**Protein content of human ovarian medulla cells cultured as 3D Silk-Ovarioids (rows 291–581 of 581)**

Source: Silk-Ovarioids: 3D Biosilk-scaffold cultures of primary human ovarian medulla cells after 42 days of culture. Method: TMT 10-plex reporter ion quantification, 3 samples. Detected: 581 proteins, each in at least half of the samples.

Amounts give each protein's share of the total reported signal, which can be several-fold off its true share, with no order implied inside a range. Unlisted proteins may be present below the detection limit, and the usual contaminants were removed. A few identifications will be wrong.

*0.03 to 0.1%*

| gene | name |
| --- | --- |
| ACTR2 | Actin-related protein 2 |
| ACTR3 | Actin-related protein 3 |
| ANPEP | Aminopeptidase N |
| ANXA7 | Annexin A7 |
| AP2B1 | AP-2 complex subunit beta |
| ARCN1 | Coatomer subunit delta |
| ARHGAP1 | Rho GTPase-activating protein 1 |
| ARPC5 | Actin-related protein 2/3 complex subunit 5 |
| ARSA | Arylsulfatase A |
| ARSB | Arylsulfatase B |
| ATP5F1D | ATP synthase F(1) complex subunit delta, mitochondrial |
| ATP5IF1 | ATPase inhibitor, mitochondrial |
| ATP5PF | ATP synthase peripheral stalk subunit F6, mitochondrial |
| B2M | Beta-2-microglobulin |
| BMP1 | Bone morphogenetic protein 1 |
| C1QBP | Complement component 1 Q subcomponent-binding protein, mitochondrial |
| C1R | Complement C1r subcomponent |
| C1S | Complement C1s subcomponent |
| CAMK2D | Calcium/calmodulin-dependent protein kinase type II subunit delta |
| CAPNS1 | Calpain small subunit 1 |
| CAST | Calpastatin |
| CAV1 | Caveolin-1 |
| CBX3 | Chromobox protein homolog 3 |
| CCT6A | T-complex protein 1 subunit zeta |
| CD44 | CD44 antigen |
| CFL2 | Cofilin-2 |
| CIRBP | Cold-inducible RNA-binding protein |
| CLIC1 | Chloride intracellular channel protein 1 |
| CNN2 | Calponin-2 |
| COPB1 | Coatomer subunit beta |
| COTL1 | Coactosin-like protein |
| CPNE3 | Copine-3 |
| CPQ | Carboxypeptidase Q |
| CRIP2 | Cysteine-rich protein 2 |
| CRTAP | Cartilage-associated protein |
| CRYAB | Alpha-crystallin B chain |
| CSRP2 | Cysteine and glycine-rich protein 2 |
| CTSL | Procathepsin L |
| CTSZ | Cathepsin Z |
| CYCS | Cytochrome c |
| DBI | Acyl-CoA-binding protein |
| DBNL | Drebrin-like protein |
| DDOST | Dolichyl-diphosphooligosaccharide--protein glycosyltransferase 48 kDa subunit |
| DDX39B | Spliceosome RNA helicase DDX39B |
| DPP4 | Dipeptidyl peptidase 4 |
| EEF1B2 | Elongation factor 1-beta |
| EEF1G | Elongation factor 1-gamma |
| EHD2 | EH domain-containing protein 2 |
| EIF5A | Eukaryotic translation initiation factor 5A-1 |
| ENAH | Protein enabled homolog |
| EPB41L2 | Band 4.1-like protein 2 |
| FBLN5 | Fibulin-5 |
| FHL3 | Four and a half LIM domains protein 3 |
| FKBP9 | Peptidyl-prolyl cis-trans isomerase FKBP9 |
| FLNB | Filamin-B |
| GARS1 | Glycine--tRNA ligase |
| GBA1 | Lysosomal acid glucosylceramidase |
| GNB2 | Guanine nucleotide-binding protein G(I)/G(S)/G(T) subunit beta-2 |
| GSTO1 | Glutathione S-transferase omega-1 |
| HINT1 | Adenosine 5'-monophosphoramidase HINT1 |
| HMGA1 | High mobility group protein HMG-I/HMG-Y |
| HNRNPDL | Heterogeneous nuclear ribonucleoprotein D-like |
| HNRNPF | Heterogeneous nuclear ribonucleoprotein F |
| HNRNPH1 | Heterogeneous nuclear ribonucleoprotein H |
| HNRNPH3 | Heterogeneous nuclear ribonucleoprotein H3 |
| HSPB6 | Heat shock protein beta-6 |
| IGFBP2 | Insulin-like growth factor-binding protein 2 |
| IKBIP | Inhibitor of nuclear factor kappa-B kinase-interacting protein |
| IMMT | MICOS complex subunit MIC60 |
| ITGAV | Integrin alpha-V |
| ITM2B | Integral membrane protein 2B |
| KHDRBS1 | KH domain-containing, RNA-binding, signal transduction-associated protein 1 |
| LAMP2 | Lysosome-associated membrane glycoprotein 2 |
| LIMA1 | LIM domain and actin-binding protein 1 |
| LIMS1 | LIM and senescent cell antigen-like-containing domain protein 1 |
| LMNB1 | Lamin-B1 |
| LMO7 | LIM domain only protein 7 |
| LMOD1 | Leiomodin-1 |
| LPP | Lipoma-preferred partner |
| MDH1 | Malate dehydrogenase, cytoplasmic |
| MFGE8 | Lactadherin |
| MMP2 | 72 kDa type IV collagenase |
| MRC2 | C-type mannose receptor 2 |
| MYL9 | Myosin regulatory light polypeptide 9 |
| MYO1C | Unconventional myosin-Ic |
| NACA | Nascent polypeptide-associated complex subunit alpha, muscle-specific form |
| NEXN | Nexilin |
| NID1 | Nidogen-1 |
| NNMT | Nicotinamide N-methyltransferase |
| NT5E | 5'-nucleotidase |
| NUCKS1 | Nuclear ubiquitous casein and cyclin-dependent kinase substrate 1 |
| PARK7 | Parkinson disease protein 7 |
| PARVA | Alpha-parvin |
| PAWR | PRKC apoptosis WT1 regulator protein |
| PCBP1 | Poly(rC)-binding protein 1 |
| PDAP1 | 28 kDa heat- and acid-stable phosphoprotein |
| PDCD6IP | Programmed cell death 6-interacting protein |
| PEA15 | Astrocytic phosphoprotein PEA-15 |
| PGAM1 | Phosphoglycerate mutase 1 |
| PGM1 | Phosphoglucomutase-1 |
| PHGDH | D-3-phosphoglycerate dehydrogenase |
| PLOD2 | Procollagen-lysine,2-oxoglutarate 5-dioxygenase 2 |
| PLTP | Phospholipid transfer protein |
| PML | Protein PML |
| PPT1 | Palmitoyl-protein thioesterase 1 |
| PRCP | Lysosomal Pro-X carboxypeptidase |
| PRDX4 | Peroxiredoxin-4 |
| PRDX5 | Peroxiredoxin-5, mitochondrial |
| PRDX6 | Peroxiredoxin-6 |
| PSMA4 | Proteasome subunit alpha type-4 |
| PSMA5 | Proteasome subunit alpha type-5 |
| PSMA6 | Proteasome subunit alpha type-6 |
| PSMA7 | Proteasome subunit alpha type-7 |
| PTGIS | Prostacyclin synthase |
| PTMS | Parathymosin |
| RAB7A | Ras-related protein Rab-7a |
| RAI14 | Ankycorbin |
| RAN | GTP-binding nuclear protein Ran |
| RHOC | Rho-related GTP-binding protein RhoC |
| RNH1 | Ribonuclease inhibitor |
| RPL10A | Large ribosomal subunit protein uL1 |
| RPL18 | Large ribosomal subunit protein eL18 |
| RPL21 | Large ribosomal subunit protein eL21 |
| RPL22 | Large ribosomal subunit protein eL22 |
| RPL26 | Large ribosomal subunit protein uL24 |
| RPL35A | Large ribosomal subunit protein eL33 |
| RPL36A | Large ribosomal subunit protein eL42 |
| RPL38 | Large ribosomal subunit protein eL38 |
| RPS12 | Small ribosomal subunit protein eS12 |
| RPS13 | Small ribosomal subunit protein uS15 |
| RPS16 | Small ribosomal subunit protein uS9 |
| RPS24 | Small ribosomal subunit protein eS24 |
| RPS25 | Small ribosomal subunit protein eS25 |
| RPS27L | Ribosomal protein eS27-like |
| RPS28 | Small ribosomal subunit protein eS28 |
| RPS3A | Small ribosomal subunit protein eS1 |
| RPS6 | Small ribosomal subunit protein eS6 |
| RPS8 | Small ribosomal subunit protein eS8 |
| RPS9 | Small ribosomal subunit protein uS4 |
| RTN4 | Reticulon-4 |
| RTRAF | RNA transcription, translation and transport factor protein |
| S100A13 | Protein S100-A13 |
| SDF4 | 45 kDa calcium-binding protein |
| SEC22B | Vesicle-trafficking protein SEC22b |
| SEPTIN9 | Septin-9 |
| SKP1 | S-phase kinase-associated protein 1 |
| SNRPB | Small nuclear ribonucleoprotein-associated proteins B and B' |
| SNRPD2 | Small nuclear ribonucleoprotein Sm D2 |
| SNRPE | Small nuclear ribonucleoprotein E |
| SNX3 | Sorting nexin-3 |
| SSR1 | Translocon-associated protein subunit alpha |
| TALDO1 | Transaldolase |
| TCP1 | T-complex protein 1 subunit alpha |
| TINAGL1 | Tubulointerstitial nephritis antigen-like |
| TMED10 | Transmembrane emp24 domain-containing protein 10 |
| TMSB4X | Thymosin beta-4 |
| TPD52L2 | Tumor protein D54 |
| TPM3 | Tropomyosin alpha-3 chain |
| TRA2B | Transformer-2 protein homolog beta |
| TRIM28 | Transcription intermediary factor 1-beta |
| TUBA1A | Tubulin alpha-1A chain |
| TUBB4B | Tubulin beta-4B chain |
| TUFM | Elongation factor Tu, mitochondrial |
| UGDH | UDP-glucose 6-dehydrogenase |
| VAT1 | Synaptic vesicle membrane protein VAT-1 homolog |
| VDAC2 | Non-selective voltage-gated ion channel VDAC2 |
| VPS29 | Vacuolar protein sorting-associated protein 29 |
| YWHAQ | 14-3-3 protein theta |

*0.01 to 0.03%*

| gene | description |
| --- | --- |
| ACTN3 | Alpha-actinin-3 |
| AK1 | Adenylate kinase isoenzyme 1 |
| AKAP12 | A-kinase anchor protein 12 |
| ALYREF | THO complex subunit 4 |
| ARF4 | ADP-ribosylation factor 4 |
| ARPC1B | Actin-related protein 2/3 complex subunit 1B |
| ARPC2 | Actin-related protein 2/3 complex subunit 2 |
| ATP5PD | ATP synthase peripheral stalk subunit d, mitochondrial |
| ATP6V1A | V-type proton ATPase catalytic subunit A |
| BAG2 | BAG family molecular chaperone regulator 2 |
| BAG3 | BAG family molecular chaperone regulator 3 |
| BCAP31 | B-cell receptor-associated protein 31 |
| C1orf198 | Uncharacterized protein C1orf198 |
| CAPRIN1 | Caprin-1 |
| CAPZA1 | F-actin-capping protein subunit alpha-1 |
| CAPZA2 | F-actin-capping protein subunit alpha-2 |
| CAVIN2 | Caveolae-associated protein 2 |
| CCT3 | T-complex protein 1 subunit gamma |
| CD9 | CD9 antigen |
| CEMIP | Cell migration-inducing and hyaluronan-binding protein |
| CLIC4 | Chloride intracellular channel protein 4 |
| CNPY2 | Protein canopy homolog 2 |
| COL5A1 | Collagen alpha-1(V) chain |
| COPB2 | Coatomer subunit beta' |
| COX4I1 | Cytochrome c oxidase subunit 4 isoform 1, mitochondrial |
| CYB5R3 | NADH-cytochrome b5 reductase 3 |
| DBN1 | Drebrin |
| DCN | Decorin |
| DDX17 | Probable ATP-dependent RNA helicase DDX17 |
| DES | Desmin |
| DNAJB11 | DnaJ homolog subfamily B member 11 |
| DYNC1H1 | Cytoplasmic dynein 1 heavy chain 1 |
| EDIL3 | EGF-like repeat and discoidin I-like domain-containing protein 3 |
| EEA1 | Early endosome antigen 1 |
| EIF4B | Eukaryotic translation initiation factor 4B |
| EIF4G1 | Eukaryotic translation initiation factor 4 gamma 1 |
| ENG | Endoglin |
| ETFA | Electron transfer flavoprotein subunit alpha, mitochondrial |
| EZR | Ezrin |
| FKBP1A | Peptidyl-prolyl cis-trans isomerase FKBP1A |
| FKBP3 | Peptidyl-prolyl cis-trans isomerase FKBP3 |
| FKBP7 | Peptidyl-prolyl cis-trans isomerase FKBP7 |
| FSCN1 | Fascin |
| G6PD | Glucose-6-phosphate 1-dehydrogenase |
| GBE1 | 1,4-alpha-glucan-branching enzyme |
| GDI2 | Rab GDP dissociation inhibitor beta |
| H1-3 | Histone H1.3 |
| H3-7 | Histone H3-7 |
| HADHA | Trifunctional enzyme subunit alpha, mitochondrial |
| HLA-B | HLA class I histocompatibility antigen, B alpha chain |
| HNRNPA0 | Heterogeneous nuclear ribonucleoprotein A0 |
| HNRNPAB | Heterogeneous nuclear ribonucleoprotein A/B |
| HSPA4 | Heat shock 70 kDa protein 4 |
| ILF3 | Interleukin enhancer-binding factor 3 |
| KHSRP | Far upstream element-binding protein 2 |
| KRT18 | Keratin, type I cytoskeletal 18 |
| KTN1 | Kinectin |
| LAMA4 | Laminin subunit alpha-4 |
| LMAN2 | Vesicular integral-membrane protein VIP36 |
| LOX | Protein-lysine 6-oxidase |
| LOXL2 | Lysyl oxidase homolog 2 |
| MACROH2A1 | Core histone macro-H2A.1 |
| MANBA | Beta-mannosidase |
| MAP1B | Microtubule-associated protein 1B |
| MCAM | Cell surface glycoprotein MUC18 |
| MPRIP | Myosin phosphatase Rho-interacting protein |
| NARS1 | Asparagine--tRNA ligase, cytoplasmic |
| NPC1 | NPC intracellular cholesterol transporter 1 |
| PALM2AKAP2 | PALM2-AKAP2 fusion protein |
| PCBP2 | Poly(rC)-binding protein 2 |
| PHB1 | Prohibitin 1 |
| PLOD1 | Procollagen-lysine,2-oxoglutarate 5-dioxygenase 1 |
| PPIC | Peptidyl-prolyl cis-trans isomerase C |
| PPP1R12A | Protein phosphatase 1 regulatory subunit 12A |
| PSAT1 | Phosphoserine aminotransferase |
| PSIP1 | PC4 and SFRS1-interacting protein |
| PSMB1 | Proteasome subunit beta type-1 |
| PYGB | Glycogen phosphorylase, brain form |
| RAB11B | Ras-related protein Rab-11B |
| RALY | RNA-binding protein Raly |
| RPL14 | Large ribosomal subunit protein eL14 |
| RPL23 | Large ribosomal subunit protein uL14 |
| RPL24 | Large ribosomal subunit protein eL24 |
| RPL30 | Large ribosomal subunit protein eL30 |
| RPL31 | Large ribosomal subunit protein eL31 |
| RPL35 | Large ribosomal subunit protein uL29 |
| RPL5 | Large ribosomal subunit protein uL18 |
| RPL6 | Large ribosomal subunit protein eL6 |
| RPL8 | Large ribosomal subunit protein uL2 |
| RPS10 | Small ribosomal subunit protein eS10 |
| RPS4X | Small ribosomal subunit protein eS4, X isoform |
| RSU1 | Ras suppressor protein 1 |
| SCP2 | Sterol carrier protein 2 |
| SDCBP | Syntenin-1 |
| SELENOM | Selenoprotein M |
| SLC25A6 | ADP/ATP translocase 3 |
| SND1 | Staphylococcal nuclease domain-containing protein 1 |
| SORBS2 | Sorbin and SH3 domain-containing protein 2 |
| SPP1 | Osteopontin |
| SSBP1 | Single-stranded DNA-binding protein, mitochondrial |
| STX7 | Syntaxin-7 |
| SYNPO2 | Synaptopodin-2 |
| TGFB1I1 | Transforming growth factor beta-1-induced transcript 1 protein |
| TMPO | Lamina-associated polypeptide 2, isoform alpha |
| TWF2 | Twinfilin-2 |
| UBAP2L | Ubiquitin-associated protein 2-like |
| YBX1 | Y-box-binding protein 1 |
| YWHAH | 14-3-3 protein eta |

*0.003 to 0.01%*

| gene | protein name |
| --- | --- |
| ANXA11 | Annexin A11 |
| AP2A1 | AP-2 complex subunit alpha-1 |
| ARPC4 | Actin-related protein 2/3 complex subunit 4 |
| BSG | Basigin |
| FUCA1 | Tissue alpha-L-fucosidase |
| PCYOX1 | Prenylcysteine oxidase 1 |
| PSMD2 | 26S proteasome non-ATPase regulatory subunit 2 |
| SAFB | Scaffold attachment factor B1 |
| SCG2 | Secretogranin-2 |
| SEC23A | Protein transport protein Sec23A |
| TMED7 | Transmembrane emp24 domain-containing protein 7 |
| TMED9 | Transmembrane emp24 domain-containing protein 9 |
| TXNDC12 | Thioredoxin domain-containing protein 12 |
| WARS1 | Tryptophan--tRNA ligase, cytoplasmic |

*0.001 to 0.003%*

| symbol | protein name |
| --- | --- |
| RAB10 | Ras-related protein Rab-10 |